# Streptomyces coelicolor Circadian input-output histidine kinase CikA (SCO5748)

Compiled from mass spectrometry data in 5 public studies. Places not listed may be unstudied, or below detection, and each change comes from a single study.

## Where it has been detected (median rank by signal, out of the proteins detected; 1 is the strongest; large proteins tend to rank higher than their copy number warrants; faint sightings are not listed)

cultured cells — no. 550 of 1900 (4 studies, 490 to 760)

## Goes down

strain 2H1I vs wild type [Streptomyces coelicolor colonies grown on SFM agar]: 1.8× (n=3)
strain 9H1A vs wild type [Streptomyces coelicolor colonies grown on SFM agar]: 1.5× (n=3)
wblC deletion vs wild type, both treated with tetracycline [70S ribosome fractions from Streptomyces coelicolor A3(2) wblC deletion mutant cells vs 70S ribosome fractions from wild-type Streptomyces coelicolor A3(2) cells]: 1.8× (n=4)